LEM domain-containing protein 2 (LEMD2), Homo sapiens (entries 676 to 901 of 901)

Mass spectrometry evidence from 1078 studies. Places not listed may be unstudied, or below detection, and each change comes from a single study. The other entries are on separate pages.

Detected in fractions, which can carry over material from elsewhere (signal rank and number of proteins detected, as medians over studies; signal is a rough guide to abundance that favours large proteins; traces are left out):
* kidney tubulointerstitium, cellular fraction [no. 330 of 2000 (1 study)]
* iPSC-derived cardiac fibroblast matrix, decellularized extracellular matrix [no. 560 of 5700 (1 study)]
* SK-BR-3 cells, membranes [no. 380 of 2500 (1 study)]
* MDA-MB-231 cells, nucleus [no. 530 of 4600 (1 study)]
* RPE1 cells, chromatin [no. 530 of 4600 (1 study)]
* PNT2 cells, membranes [no. 470 of 3000 (1 study)]
* HEK293T cells, SEC61b-positive ER membrane vesicles [no. 380 of 1700 (1 study)]
* glioblastoma cells, mitochondria-associated membranes [no. 810 of 7500 (1 study)]
* HCT116 cells, nucleus [no. 530 of 2700 (1 study)]
* lung adenocarcinoma cell lines, membranes [no. 560 of 2200 (1 study)]
* HEK293T cells, lysosomes [no. 620 of 2600 (1 study)]
* rhabdomyosarcoma cells, membranes [no. 820 of 4500 (1 study)]
* engineered vascular tissue, soluble extract [no. 1200 of 8100 (1 study)]
* HEK293 cells, mitochondria [no. 1100 of 6900 (3 studies, 990 to 1400)]
* U2OS cells, chromatin [no. 860 of 3600 (2 studies, 480 to 1200)]
* Caco-2 cells, membranes [no. 740 of 2600 (1 study)]
* MRC-5 cells, membranes [no. 770 of 2800 (1 study)]
* HEK293 cells, chromatin [no. 1000 of 4500 (1 study)]
* HEK293 cells, nucleoplasm [no. 900 of 3400 (1 study)]
* Huh7 cells, nucleus [no. 1000 of 4200 (1 study)]
* HEK293T cells, microsomes [no. 1300 of 6400 (1 study)]
* neuroblastoma xenograft, plasma membrane [no. 1200 of 4400 (1 study)]
* fibroblasts, nucleus (Homo sapiens with Murine respirovirus) [no. 1600 of 6600 (1 study)]
* fibroblasts, nucleus [no. 1600 of 6600 (1 study)]
* A549 cells, early endosomes (Homo sapiens with Influenza A virus) [no. 1800 of 7400 (1 study)]
* A549 cells, late endosomes (Homo sapiens with Influenza A virus) [no. 1900 of 7200 (1 study)]
* IMR-90 cells, insoluble fraction [no. 2100 of 7300 (1 study)]

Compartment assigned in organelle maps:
* endoplasmic reticulum (UniProt gives nucleus and cytoplasm) [MRC-5 cells, fibroblasts, HFFF2 cells, liver, HEK293 cells, SGBS adipocytes, iNeurons]

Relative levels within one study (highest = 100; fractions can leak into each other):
* central nervous system cancer cell lines 100, upper aerodigestive tract cancer cell lines 95, biliary tract cancer cell lines 87, ovary cancer cell lines 84, down to haematopoietic and lymphoid cancer cell lines 36
* HCC1419 cells 100, T47D cells 88, SUM149PT cells 88, BT-20 cells 88, down to HCC38 cells 50
* induced pluripotent stem cells 100, HT-29 cells 69, RKO cells 47
* HL-60 cells 100, THP-1 cells 83, EOL-1 cells 65, KG-1 cells 62, down to UT-7 cells 18
* SU.86.86 cells 100, TT cells 84, KYSE-270 cells 73, COR-L24 cells 50
* CAL-33 cells 100, SK-N-AS cells 70, Jurkat cells 56, HEK293T cells 35
* stromal vascular fraction 100, white adipose tissue 51, adipocytes 26
* RPE1 cells 100, U2OS cells 54, HCT116 cells 52, HEK293T cells 47
* SNU-387 cells 100, PLC/PRF/5 cells 96, Hep3B cells 79, HLF cells 65, down to HuH-1 cells 28
* MCF7 cells 100, NCI-H2030 cells 83, SK-MEL-2 cells 82, SK-MEL-147 cells 71, down to A431 cells 37
* PANC-1 cells 100, Panc 10.05 cells 87, SW1990 cells 86, HPAC cells 82, down to MIA PaCa-2 cells 33
* GAMG cells 100, HepG2 cells 71, Jurkat cells 59, LNCaP cells 52, down to K562 cells 7
* SNU-387 cells 100, PLC/PRF/5 cells 98, Hep3B cells 81, HLF cells 66, down to HuH-1 cells 28
* KURAMOCHI cells 100, CaOV3 cells 86, NIH:OVCAR-3 cells 61, JHOC-5 cells 54, down to ES-2 cells 29
* fractions of neural stem cells: nucleus 100, whole 73, cytosol 46
* fractions of HEK293T cells: REEP5-positive ER membrane vesicles 100, microsomes 15, whole 7
* fractions of HEK293T cells: SEC61b-positive ER membrane vesicles 100, microsomes 14, whole 7
* fractions of MDA-MB-231 cells: motile vesicles 100, blebbisomes 75, large extracellular vesicles 74, small extracellular vesicles 7

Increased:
* osteogenic induction for 14 days vs growth medium (day 0), mock control cells [human ASC/TERT1 adipose-derived mesenchymal stem cells carrying an empty vector]: 2.3x (n=3)
* tazemetostat vs DMSO, wild-type HIV-1 infection [human CD4+ T cells infected in vitro with wild-type HIV-1]: 1.5x (n=6)
* day 25 vs day 0 of differentiation [human cerebral organoids derived from stem cells]: 1.4x (n=4)
* Plasmax vs DMEM culture medium [human CRL-1620 brain cancer cells]: quantified only in Plasmax (n=3)
* Plasmax vs EMEM culture medium [human CRL-1620 brain cancer cells]: quantified only in Plasmax (n=3)
* Torin plus CK2 inhibitor vs Torin alone [cultured human cells (FamC set)]: 1.4x (n=4)
* Barth syndrome vs non-failing donors [left ventricular heart tissue of humans]: 1.6x (n=13)
* chronic heat stress 39 °C for 1 day vs 37 °C, wild type [human HEK293T cells]: 1.8x (n=3)
* chronic heat stress 39 °C for 4 days vs 37 °C, wild type [human HEK293T cells]: 1.7x (n=3)
* chronic heat stress 39 °C for 1 day vs 37 °C, Hsp90α knockout [human HEK293T cells]: 1.5x (n=3)
* chronic heat stress 39 °C for 4 days vs 37 °C, Hsp90α knockout [human HEK293T cells]: 1.7x (n=3)
* chronic heat stress 39 °C for 4 days vs 37 °C, Hsp90β knockout [human HEK293T cells]: 1.5x (n=3)
* narciclasine (24 h) vs DMSO [human HMC3 microglial cells]: 1.7x (n=3)
* Torin2 (24 h) vs DMSO [human HMC3 microglial cells]: 1.6x (n=3)
* PHD2 and GSTP1 double knockout vs control [human HT29 colorectal cancer cells]: 1.5x (n=3)
* MERS-CoV infection (24 h) vs mock [human Huh7 hepatoma cells]: 1.3x (n=3)
* induced hepatocytes vs iPSCs, both control [induced hepatocytes differentiated from human iPSCs in culture vs human induced pluripotent stem cells]: 1.9x (n=5)
* day 7 of neuronal induction vs undifferentiated iPSCs [human iPSC-derived cells carrying doxycycline-inducible NGN2, cultured feeder-free]: 1.5x (n=3)
* day 14 of neuronal induction vs undifferentiated iPSCs [human iPSC-derived cells carrying doxycycline-inducible NGN2, cultured feeder-free]: 1.7x (n=3)
* iPSC-derived endothelial cells (day 21) vs undifferentiated iPSCs [human iPSC-derived endothelial cells vs human induced pluripotent stem cells]: 2.2x (n=3)
* day 17 of differentiation vs day 0 [human induced pluripotent stem cells differentiated into keratinocytes in culture]: 2.2x (n=5)
* day 7 of neuronal differentiation vs undifferentiated iPSCs [human KOLF2.1J iPSCs differentiated into neurons in culture]: 1.8x (n=5)
* day 5 vs day 0 of doxycycline-induced NGN3 differentiation [human NGN3-inducible iPSC-derived neurons (NGN3m line) differentiated in culture]: 2.3x (n=3)
* day 5 vs day 3 of doxycycline-induced NGN3 differentiation [human NGN3-inducible iPSC-derived neurons (NGN3m line) differentiated in culture]: 2.4x (n=3)
* day 4 of differentiation vs day 0 iPSCs [human Ff-I01 iPSCs differentiated into hepatocyte-like cells in 2D culture]: 3x (n=2)
* day 7 of differentiation vs day 0 iPSCs [human Ff-I01 iPSCs differentiated into hepatocyte-like cells in 2D culture]: 5.6x (n=3)
* day 9 of differentiation vs day 0 iPSCs [human Ff-I01 iPSCs differentiated into hepatocyte-like cells in 2D culture]: 5x (n=3)
* day 11 of differentiation vs day 0 iPSCs [human Ff-I01 iPSCs differentiated into hepatocyte-like cells in 2D culture]: 4.4x (n=3); this study has 3 more such comparisons
* apical-out suspension culture vs Matrigel culture, both in differentiation medium for 6 days [human jejunal enteroids derived from adult stem cells]: 1.9x (n=4)
* PMA vs untreated, in SNORD127-inactivated cells [human K562 cells with SNORD127 gene inactivated]: 1.6x (n=3)
* PMA vs untreated, in SNORD98-inactivated cells [human K562 cells with SNORD98 gene inactivated]: 1.6x (n=4)
* differentiation day 1 (24 h) vs proliferating myoblasts (day -1) [immortalized human KM155C25 skeletal muscle satellite cells]: 1.4x (n=3)
* differentiation day 2 (48 h) vs proliferating myoblasts (day -1) [immortalized human KM155C25 skeletal muscle satellite cells]: 1.3x (n=3)
* differentiation day 4 (96 h) vs proliferating myoblasts (day -1) [immortalized human KM155C25 skeletal muscle satellite cells]: 1.4x (n=3)
* hepatocellular carcinoma tumor vs adjacent non-tumor tissue [liver tissue from patients with hepatocellular carcinoma]: 2x (n=124)
* lymphocyte-rich hepatocellular carcinoma vs adjacent normal tissue [formalin-fixed paraffin-embedded liver tissue from patients with hepatocellular carcinoma]: 2.5x (n=13)
* hepatocellular carcinoma tumor vs adjacent non-tumorous liver [immune cell-depleted cell pellets (tumor, hepatocyte and stromal cells) from liver tissue of patients with hepatocellular carcinoma]: 2.9x (n=29)
* compound T (48 h) vs DMSO [human LNCaP cells]: 1.6x (n=3)
* day 15 of differentiation vs day 0, wild type [human LUHMES cells differentiated towards neurons in culture]: 1.6x (n=3)
* TGF-β1 (10 days) vs untreated [human MCF10A cells]: 1.3x (n=2)
* co-culture with neural progenitor cells vs spheroids alone [human MCF-7 breast cancer cells FACS-sorted from 3D spheroids]: 1.7x (n=4)
* STARD7 shRNA knockdown vs control shRNA [human MCF7 breast cancer cells]: 1.6x (n=3)
* tamoxifen-resistant (TAMR) vs parental, both serum-starved and unstimulated [human MCF7 breast cancer cells]: 1.7x (n=3)
* palbociclib (7 days) vs DMSO, in serum-containing medium [human MDA-MB-231 breast cancer cells]: 1.3x (n=2)
* E14 (1 µM, 18 h) vs DMSO [human MM.1S multiple myeloma cells]: 2.6x (n=4)
* 500 nM brequinar (7 days) vs DMSO [human PaTu-8902 pancreatic cancer cells]: 1.3x (n=3)
* 5 uM brequinar (7 days) vs DMSO [human PaTu-8902 pancreatic cancer cells]: 1.4x (n=3)
* 10 µM TBBPA vs DMSO (8 days) [in vitro differentiated human SGBS adipocytes]: 1.5x (n=4)
* retinoic acid (7 days) vs vehicle [human SH-SY5Y neuroblastoma cells]: quantified only in RA 7 d (n=3)
* retinoic acid in 10% FBS for 6 days vs undifferentiated [human SH-SY5Y neuroblastoma cells]: 2.6x (n=3)
* retinoic acid then retinoic acid plus TPA in 10% FBS for 6 days vs undifferentiated [human SH-SY5Y neuroblastoma cells]: 1.9x (n=3)
* retinoic acid in 3% FBS for 6 days vs undifferentiated [human SH-SY5Y neuroblastoma cells]: 2.1x (n=3)
* hypospermatogenesis vs obstructive azoospermia with normal spermatogenesis [formalin-fixed paraffin-embedded testis biopsies from men with azoospermia]: 1.8x (n=9)
* PMA-differentiated M0 macrophages vs undifferentiated THP-1 monocytes [PMA-differentiated human THP-1 macrophages vs human THP-1 cells]: 2.5x (n=3)

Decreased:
* EBV infection (2 days) vs uninfected [primary B cells isolated from human peripheral blood and cultured]: 1.6x (n=3)
* EBV infection (4 days) vs uninfected [primary B cells isolated from human peripheral blood and cultured]: 2.2x (n=3)
* EBV infection (7 days) vs uninfected [primary B cells isolated from human peripheral blood and cultured]: 2.3x (n=3)
* EBV infection (14 days) vs uninfected [primary B cells isolated from human peripheral blood and cultured]: 1.9x (n=3)
* EBV infection (28 days) vs uninfected [primary B cells isolated from human peripheral blood and cultured]: 1.7x (n=3)
* DTT vs no DTT, both with PDGF [human dermal fibroblasts]: 2.1x (n=3)
* AAV5 triple transfection (72 h) vs mock transfection [human FreeStyle 293-F (HEK293) suspension cells]: 2.9x (n=3)
* MG132 vs DMSO in complete medium [human HEK293T cells]: 1.5x (n=4)
* MG132 vs DMSO in cysteine-free medium [human HEK293T cells]: 1.6x (n=4)
* iPSC 201B7 vs parental dermal fibroblasts [human induced pluripotent stem cells 201B7 vs human dermal fibroblasts HDF1388 in culture]: 2.7x (n=3)
* chronic BRAF-inhibitor resistant vs parental, both DMSO-treated [human K029A melanoma cells]: 1.8x (n=3)
* LNCaP prostate cancer cells vs benign RWPE-1 cells, both in MEM [human LNCaP prostate cancer cells vs human RWPE-1 benign prostate epithelial cells]: 1.5x (n=3)
* fibrotic honeycomb airways vs non-fibrotic control airways [airway cells laser-microdissected from human lung tissue sections]: 1.9x (n=6)
* IGF1 supplementation vs none, day 3 of differentiation [primary human myotubes differentiated in culture from skeletal muscle myoblasts in serum-free medium]: 1.6x (n=4)
* enlarged cells vs contact-inhibited cells, both in palbociclib for 6 days [human RPE1 cells arrested in G1 with palbociclib]: 1.4x (n=3)
* 7 days after wounding vs 1 day after wounding [full-thickness skin biopsies from leg wounds of healthy older adults]: 2.1x (n=14)
* 500 nM decitabine vs untreated [human SKOV3-IP1 ovarian cancer cells]: 1.6x (n=3)
* periprosthetic joint infection vs non-infectious arthroplasty failure [sonicate fluid from arthroplasty components removed at revision surgery from people]: 2.2x (n=24)
* chronic vs acute stimulation at day 6 [in vitro stimulated primary human T cells]: 2.1x (n=3)

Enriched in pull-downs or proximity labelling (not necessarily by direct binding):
* calnexin-HA pull-down vs untagged-cell pull-down, mock-infected [anti-HA pull-downs of ER-enriched post-mitochondrial fractions from human A549 cells]: 3.3x (n=6)
* sHA1 pull-down vs biotin alone [pull-downs with NeutrAvidin beads from lysates of human bone marrow stromal cells]: quantified only in sHA1 (n=5)
* TXNDC15-GFP pull-down vs control IP [GFP pull-downs from human cultured epithelial cells]: 10x (n=2)
* tcDNA phosphorothioate SSO pull-down vs beads alone [streptavidin bead pull-downs from lysates of differentiated human KM571 muscle cells]: quantified only in tcDNA SSO (n=3)
* tcDNA TSB-C1 pull-down vs beads alone [streptavidin bead pull-downs from lysates of differentiated human KM571 muscle cells]: quantified only in tcDNA TSB-C1 (n=3)
* tcDNA TSB-T3 pull-down vs beads alone [streptavidin bead pull-downs from lysates of differentiated human KM571 muscle cells]: quantified only in tcDNA TSB-T3 (n=3)
* V5-MOSPD2 pull-down vs untagged control pull-down [anti-V5 nanobody pull-downs from Toxoplasma gondii ME49-infected human foreskin fibroblasts]: quantified only in V5-MOSPD2 bait (n=2)
* GFP-FIP200 pull-down vs GFP alone, EBSS starvation for 2 h [GFP-Trap pull-downs from doxycycline-induced human Flp-In T-REx 293 cells]: 4.2x (n=3)
* GFP-A151R pull-down vs GFP alone [anti-GFP pull-downs from human HEK293 cells infected with ASFV]: quantified only in A151R (n=3)
* anti-SSBP1 antibody vs control IgG [antibody-guided proximity-labeling pull-downs from human HEK293T cells]: quantified only in SSBP1 antibody (n=3)
* anti-TOMM20 antibody vs control IgG [antibody-guided proximity-labeling pull-downs from human HEK293T cells]: 6.9x (n=3)
* GPER1-APEX2 proximity labelling vs APEX2-NES control [streptavidin pull-downs of biotinylated proteins from human HEK293T cells transiently expressing APEX2 fusion proteins]: 2.7x (n=3)
* GPER1-APEX2 with estradiol vs APEX2-NES control [streptavidin pull-downs of biotinylated proteins from human HEK293T cells transiently expressing APEX2 fusion proteins]: 2.6x (n=3)
* PLD3-FLAG pull-down vs untagged PLD3 control [anti-FLAG pull-downs from human HEK293T cells co-expressing PLD3 and FICD]: quantified only in PLD3-FLAG bait (n=3)
* APEX2-lamin A fusion vs free APEX2 [streptavidin pull-downs of biotinylated proteins from live human HEK293T cells expressing APEX2 constructs]: 40x (n=4)
* FRMD3-V5 anti-V5 pull-down vs empty vector anti-V5 pull-down [anti-V5 immunoprecipitates from human HK-2 cells overexpressing FRMD3-V5 vs anti-V5 immunoprecipitates from human HK-2 cells transduced with empty vector]: quantified only in FRMD3-V5 IP (n=3)
* mEGFP-SEC22B pull-down vs mEGFP alone pull-down [GFP-Trap pull-downs from lentivirally transduced human HUVECs]: 16x (n=3)
* ERα-Flag BAR without doxycycline vs with doxycycline (ERα-Flag silenced) [anti-Flag BAR pull-downs from human MCF7-Tet-Off cells with inducible ERα-Flag]: 4.1x (n=3)
* GFP-PRICKLE1 pull-down vs GFP alone [anti-GFP pull-downs from human MDA-MB-231 breast cancer cells stably expressing GFP or GFP-PRICKLE1]: quantified only in GFP-PRICKLE1 (n=2)
* Ac4GalNAz-labelled pull-down vs vehicle (DMSO) pull-down [streptavidin pull-downs of newly synthesized extracellular matrix proteins from human NCI-H358 lung carcinoma cells grown in decellularized rat lung scaffolds]: 2.9x (n=3)
* OB-b3 probe (1 µM) vs null probe (20 µM) [biotin-azide Neutravidin pull-downs of photo-crosslinked probe-labelled proteins from human SJSA-1 cells]: quantified only in OB-b3 probe (n=4)
* PP-2 probe (5 µM) vs null probe (20 µM) [biotin-azide Neutravidin pull-downs of photo-crosslinked probe-labelled proteins from human SJSA-1 cells]: quantified only in PP-2 probe (n=4)
* OB-b3 probe vs parent compound OB-b alone [streptavidin-type (NeutrAvidin) enrichment of probe-labelled proteins from human SJSA-1 cells]: quantified only in probe (n=4)
* probe PP-2 vs parent compound without probe [biotin-neutravidin enrichments of photo-crosslinked, clicked proteins from human SJSA-1 osteosarcoma cells]: quantified only in probe (n=4)
* EdU-labelled nascent chromatin capture vs no-EdU control [EdU-labelled nascent chromatin captured by iPOC from human U2OS cells]: 2.3x (n=6)

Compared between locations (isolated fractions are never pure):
* primary adipocytes vs stromal vascular fraction [Homo sapiens]: 3.9x lower (n=7)
* density fraction 7 (mitochondria-enriched EVs) vs fraction 4 (endo-lysosomal-enriched EVs) [extracellular vesicles isolated by density gradient from postmortem brain tissue of individuals with Alzheimer's disease]: 2.6x higher (n=8)
* nucleus vs cytosol, resting cells [Homo sapiens CD4+ T cells]: 4.3x higher (n=3)
* isolated cerebral vessels vs bulk cortical tissue [cortical brain tissue of healthy adult humans]: 9.6x higher (n=4)
* nucleus vs cytoplasm in mock-infected cells [Homo sapiens cultured cells]: 11x higher (n=4)
* nuclear vs cytoplasmic fraction, mock-infected [Homo sapiens foreskin fibroblasts]: 22x higher (n=3)
* nuclear fraction vs cytoplasmic fraction [Homo sapiens HEK293F cells]: 5.2x higher (n=4)
* microsomes vs cell lysate [human HEK293T cells expressing cleavable epitope-tagged REEP5]: 2x higher (n=3)
* microsomes vs cell lysate [human HEK293T cells expressing cleavable epitope-tagged SEC61b]: 1.8x higher (n=3)
* hepatic stellate cells vs hepatocytes [Homo sapiens]: 2.9x higher (n=3)
* HT-29 cells vs iPSCs [Homo sapiens]: 1.4x lower (n=3)
* KURAMOCHI vs OVSAHO cells [Homo sapiens]: 2.1x higher (n=6)
* KURAMOCHI vs NIHOVCAR3 cells [Homo sapiens]: 1.6x higher (n=6)
* MoVes vs small EVs [extracellular vesicles from human MDA-MB-231 breast cancer cells]: 14x higher (n=3)
* nucleus vs cytosol [human neural stem cells]: 2.2x higher (n=4)
* regulatory T cells vs conventional CD4+ T cells [Homo sapiens]: 1.6x higher (n=3)
* RKO cells vs iPSCs [Homo sapiens]: 2.1x lower (n=3)
* SCC-25 cells vs HSC-6 cells [Homo sapiens]: 1.5x higher (n=3)
* skull vs pelvis [Homo sapiens]: 1.7x higher (n=15)
* skull vs vertebra [Homo sapiens]: 1.5x higher (n=15)
* whole adipose tissue vs stromal vascular fraction [Homo sapiens]: 1.8x lower (n=7)
* white matter vs cortex in control brain [laser-microdissected formalin-fixed post-mortem human brain tissue]: 2.8x higher (n=3)

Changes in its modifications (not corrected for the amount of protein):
* S110 phosphorylation (Q8NC56): vvDD-IL2 vaccinia virus infection vs mock [human PANC-1 pancreatic carcinoma cells]: 1.4x higher (n=4)
* S113 phosphorylation (Q8NC56): vvDD-IL2 vaccinia virus infection vs mock [human PANC-1 pancreatic carcinoma cells]: 2.4x higher (n=4)
* S134 phosphorylation (Q8NC56): Salmonella infection (30 min) vs uninfected [human HCT116 cells]: 1.9x lower (n=3)
* S134 phosphorylation (Q8NC56): Salmonella infection for 2 h vs 30 min [human HCT116 cells]: 2.3x higher (n=3)
* S134 phosphorylation (Q8NC56): okadaic acid vs untreated [human retinal pigment epithelial cells]: 1.5x lower (n=3)
* S138 phosphorylation (Q8NC56): Salmonella infection (30 min) vs uninfected [human HCT116 cells]: 1.5x lower (n=3)
* S138 phosphorylation (Q8NC56): Salmonella infection for 2 h vs 30 min [human HCT116 cells]: 1.8x higher (n=3)
* S138 phosphorylation (Q8NC56): monkeypox virus infection (12 h) vs mock [human foreskin fibroblast HFF-1 cells]: 5x lower (n=5)
* S138 phosphorylation (Q8NC56): monkeypox virus infection (24 h) vs mock [human foreskin fibroblast HFF-1 cells]: 2.6x lower (n=5)
* S138 phosphorylation (Q8NC56): activation for 6 h vs unstimulated [human Jurkat T cells]: 1.8x lower (n=3)
* S138 phosphorylation (Q8NC56): USP7 inhibitor (2 h) vs untreated [human retinal pigment epithelial cells]: 1.6x lower (n=3)
* S138 phosphorylation (Q8NC56): USP7 inhibitor (4 h) vs untreated [human retinal pigment epithelial cells]: 1.7x lower (n=2)
* S138 phosphorylation (Q8NC56): okadaic acid vs untreated [human retinal pigment epithelial cells]: 2.2x lower (n=3)
* S138 phosphorylation (Q8NC56): DYRK1B-SFB overexpression (doxycycline, 36 h) vs DYRK1B control line [human RPE1 epithelial cells]: 1.3x lower (n=2)
* S138 and/or S139 phosphorylation (Q8NC56): SCF (30 min) vs untreated [human skin-derived mast cells cultured from skin]: 2x lower (n=3)
* S138 and/or S139 phosphorylation (Q8NC56): SCF (30 min) vs untreated [human skin-derived mast cells cultured from foreskin tissue]: 2x lower (n=3)
* S138 and/or S139 phosphorylation (Q8NC56): LB-100 (4 µM, 12 h) vs untreated [human SW-480 colorectal adenocarcinoma cells]: 3.4x lower (n=4)
* S139 phosphorylation (Q8NC56): Salmonella infection (30 min) vs uninfected [human HCT116 cells]: 1.6x lower (n=3)
* S139 phosphorylation (Q8NC56): Salmonella infection for 2 h vs 30 min [human HCT116 cells]: 1.8x higher (n=3)
* S139 phosphorylation (Q8NC56): monkeypox virus infection (12 h) vs mock [human foreskin fibroblast HFF-1 cells]: quantified only in mock 12 h (n=5)
* S139 phosphorylation (Q8NC56): monkeypox virus infection (24 h) vs mock [human foreskin fibroblast HFF-1 cells]: quantified only in mock 24 h (n=5)
* S139 phosphorylation (Q8NC56): USP7 inhibitor (2 h) vs untreated [human retinal pigment epithelial cells]: 1.4x lower (n=3)
* S139 phosphorylation (Q8NC56): USP7 inhibitor (4 h) vs untreated [human retinal pigment epithelial cells]: 1.5x lower (n=2)
* S139 phosphorylation (Q8NC56): okadaic acid vs untreated [human retinal pigment epithelial cells]: 2x lower (n=3)
* S139 phosphorylation (Q8NC56): 4 days vs 0 min of differentiation [human pluripotent stem cells differentiating into cerebral organoids]: 1.5x lower (n=4)
* S166 phosphorylation (Q8NC56): 30 min anti-IgM stimulation vs unstimulated, both with DMSO solvent [human BL-2 Burkitt lymphoma cells]: 1.4x lower (n=2)
* S166 phosphorylation (Q8NC56): vvDD-IL2 vaccinia virus infection vs mock [human PANC-1 pancreatic carcinoma cells]: 1.7x lower (n=4)
* S166 phosphorylation (Q8NC56): copanlisib plus subasumstat (24 h) vs vehicle control (24 h) [human pancreatic ductal adenocarcinoma cells]: 2.2x higher (n=3)
* S166 phosphorylation (Q8NC56): DYRK1B-SFB overexpression (doxycycline, 36 h) vs DYRK1B control line [human RPE1 epithelial cells]: 1.6x higher (n=2)
* S166 phosphorylation (Q8NC56): DYRK1A(WT)-SFB overexpression vs parental [human RPE-1 retinal pigment epithelial cells]: 1.3x higher (n=4)
* S166 phosphorylation (Q8NC56): kinase-dead DYRK1A(K188R)-SFB vs wild-type DYRK1A-SFB overexpression [human RPE-1 retinal pigment epithelial cells]: 1.3x lower (n=4)
* S166 phosphorylation (Q8NC56): LB-100 (4 µM, 12 h) vs untreated [human SW-480 colorectal adenocarcinoma cells]: 2.4x higher (n=4)
* S175 phosphorylation (Q8NC56): DYRK1B-SFB overexpression (doxycycline, 36 h) vs DYRK1B control line [human RPE1 epithelial cells]: 2.6x higher (n=2)
* S497 phosphorylation (Q8NC56): vvDD-IL2 vaccinia virus infection vs mock [human PANC-1 pancreatic carcinoma cells]: 2x higher (n=4)
* S499 phosphorylation (Q8NC56): CT45 siRNA vs control siRNA, carboplatin [human 59M ovarian cancer cells]: 2.5x lower (n=4)
* S499 phosphorylation (Q8NC56): RICTOR shRNA vs scrambled shRNA, both not irradiated [human ACHN kidney cancer cells with RICTOR shRNA vs human ACHN kidney cancer cells with scrambled shRNA]: 1.8x lower (n=4)
* S499 phosphorylation (Q8NC56): advanced heart failure vs non-failing control [left ventricle myocardium of adult humans]: 1.6x lower (n=8)
* S499 phosphorylation (Q8NC56): activation for 18 h vs unstimulated [human Jurkat T cells]: 2.8x higher (n=3)
* S499 phosphorylation (Q8NC56): USP7 inhibitor (2 h) vs untreated [human retinal pigment epithelial cells]: 1.3x lower (n=3)
* S499 phosphorylation (Q8NC56): okadaic acid vs untreated [human retinal pigment epithelial cells]: 1.7x lower (n=3)
* S499 phosphorylation (Q8NC56): differentiated adipocytes (solvent) vs preadipocytes [differentiated human SGBS adipocytes at day 12 vs human SGBS preadipocytes]: quantified only in preadipocytes (n=4)
* S499 phosphorylation (Q8NC56): 8 days vs 0 min of differentiation [human pluripotent stem cells differentiating into cerebral organoids]: 1.3x lower (n=4)
* S499 phosphorylation (Q8NC56): trametinib (1 µM, 2 h) vs DMSO [human WM239a melanoma cells stably expressing BRAF V600E]: 12x lower (n=4)
* S5 phosphorylation (Q8NC56): hypoxia and glucose deprivation vs normoxia and glucose-replete [human 5637 bladder cancer cells]: 2x higher (n=3)
* S5 phosphorylation (Q8NC56): 10% serum (10 min) vs untreated [human cardiac myocytes (HCM) in culture]: 2.1x lower (n=4)
* S5 phosphorylation (Q8NC56): activation for 6 h vs unstimulated [human Jurkat T cells]: 2.5x lower (n=3)
* S5 phosphorylation (Q8NC56): activation for 18 h vs unstimulated [human Jurkat T cells]: 1.7x lower (n=3)
* S5 phosphorylation (Q8NC56): USP7 inhibitor (2 h) vs untreated [human retinal pigment epithelial cells]: 1.4x lower (n=3)
* S5 phosphorylation (Q8NC56): DYRK1B-SFB overexpression (doxycycline, 36 h) vs DYRK1B control line [human RPE1 epithelial cells]: 1.4x lower (n=2)
* S501 phosphorylation (Q8NC56): cisplatin for 24 h vs untreated, V5-CT45 cells [human OVCAR5 ovarian cancer cells]: 1.9x higher (n=4)
* S82 phosphorylation (Q8NC56): 30 min anti-IgM stimulation vs unstimulated, both with DMSO solvent [human BL-2 Burkitt lymphoma cells]: 1.5x lower (n=2)
* S82 phosphorylation (Q8NC56): MRTX1257 (24 h) vs DMSO [human MIA PaCa-2 pancreatic cancer cells]: 1.6x lower (n=4)
* S82 phosphorylation (Q8NC56): vvDD-IL2 vaccinia virus infection vs mock [human PANC-1 pancreatic carcinoma cells]: 1.7x lower (n=4)
* S82 phosphorylation (Q8NC56): 8 days vs 0 min of differentiation [human pluripotent stem cells differentiating into cerebral organoids]: 1.7x lower (n=4)
* S82 phosphorylation (Q8NC56): LB-100 (4 µM, 12 h) vs untreated [human SW-480 colorectal adenocarcinoma cells]: 1.9x higher (n=4)
* T147 phosphorylation (Q8NC56): monkeypox virus infection (12 h) vs mock [human foreskin fibroblast HFF-1 cells]: 4.8x lower (n=5)
* T147 phosphorylation (Q8NC56): USP7 inhibitor (2 h) vs untreated [human retinal pigment epithelial cells]: 2x lower (n=3)
* T147 phosphorylation (Q8NC56): USP7 inhibitor (4 h) vs untreated [human retinal pigment epithelial cells]: 2.7x lower (n=2)
* T147 phosphorylation (Q8NC56): okadaic acid vs untreated [human retinal pigment epithelial cells]: 3.1x lower (n=3)
* T24 phosphorylation (Q8NC56): 10% serum (10 min) vs untreated [human HepG2 cells]: 120x lower (n=4)